## uif – Uninflatable, isoform C, Drosophila melanogaster

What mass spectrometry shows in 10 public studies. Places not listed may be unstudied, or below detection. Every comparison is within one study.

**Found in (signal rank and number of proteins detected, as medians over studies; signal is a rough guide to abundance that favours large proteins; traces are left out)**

trachea: #34 of 700 (1 study)
female reproductive tract: #760 of 1700 (1 study)
flight muscle: #940 of 2200 (1 study)
prepupa: #1800 of 6900 (1 study)
larva: #1600 of 5100 (2 studies, 1600 to 1700)
head: #1700 of 5300 (3 studies, 420 to 2100)
whole body: #2400 of 4900 (2 studies, 2100 to 2800)

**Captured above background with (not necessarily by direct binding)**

streptavidin pull-downs of biotinylated proteins from flies with pan-neuronal expression of TurboID-Rab2 | active TurboID-Rab2 Q65L vs inactive TurboID-Rab2 S20N | 2.1x (n=4)